**Tresponse regulator protein (risA) in Bordetella pertussis**

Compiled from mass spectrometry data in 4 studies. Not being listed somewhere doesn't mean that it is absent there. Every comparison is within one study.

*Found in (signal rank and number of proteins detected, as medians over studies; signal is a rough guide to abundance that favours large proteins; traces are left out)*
cultured cells — #190 of 1500 (4 studies, 55 to 470)

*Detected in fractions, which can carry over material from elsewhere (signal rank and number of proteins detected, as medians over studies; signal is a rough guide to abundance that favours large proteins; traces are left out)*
cultured cells, culture medium — #160 of 710 (1 study)

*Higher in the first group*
50 mM MgSO4 modulating conditions vs non-modulating conditions, in wild type, in Bordetella pertussis Tohama I cells grown in Stainer-Scholte medium: 1.7× (n=5)

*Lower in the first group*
JN1 rplN 5'-UTR mutant vs wild type, in TCA-precipitated culture supernatant of Bordetella pertussis Tohama I grown in Stainer-Scholte medium: 1.9× (n=3)